## CG9135 protein (Dmel\CG9135) in Drosophila melanogaster

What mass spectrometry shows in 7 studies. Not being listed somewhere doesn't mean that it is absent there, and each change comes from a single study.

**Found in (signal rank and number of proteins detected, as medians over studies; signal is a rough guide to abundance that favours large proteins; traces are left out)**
- embryo — no. 220 of 1600 (1 study)
- S2 cells (Drosophila melanogaster with Cricket paralysis virus) — no. 580 of 1400 (1 study)
- S2 cells — no. 600 of 1400 (1 study)
- prepupa — no. 2600 of 6900 (1 study)
- larva — no. 2600 of 5100 (2 studies, 2000 to 3300)
- head — no. 3100 of 5800 (2 studies, 2600 to 3500)

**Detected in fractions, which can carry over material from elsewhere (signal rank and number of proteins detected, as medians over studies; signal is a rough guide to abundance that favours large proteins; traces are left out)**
- L2-4 cells, final pellet — no. 350 of 3300 (1 study)
- L2-4 cells, chromatin — no. 710 of 3400 (1 study)
- L2-4 cells, soluble nuclear extract — no. 820 of 3800 (1 study)

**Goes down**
- whole third instar Drosophila melanogaster larvae | heterozygous dilp1 mutation vs mtDNA mutator alone | 1.5-fold (n=4)